# Bos taurus Glutamine amidotransferase class 1 domain containing 3 (GATD3)

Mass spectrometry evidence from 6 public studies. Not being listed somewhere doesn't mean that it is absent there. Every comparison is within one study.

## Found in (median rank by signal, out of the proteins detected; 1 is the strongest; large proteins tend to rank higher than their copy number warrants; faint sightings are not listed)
- arcuate nucleus — no. 390 of 4300 (1 study)
- kidney — no. 510 of 5200 (1 study)
- granulosa cells — no. 850 of 4100 (1 study)
- cerebral cortex — no. 480 of 1200 (1 study)
- myoblasts — no. 1700 of 4800 (1 study)

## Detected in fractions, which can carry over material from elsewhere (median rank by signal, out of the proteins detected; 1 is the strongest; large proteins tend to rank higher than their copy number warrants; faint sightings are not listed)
- rod outer segments, membranes — no. 610 of 2900 (1 study)

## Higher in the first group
- primary bovine myoblast lines derived from skeletal muscle and expanded in culture; conventional differentiation medium vs undifferentiated myoblasts in myoblast medium: 3× (n=2)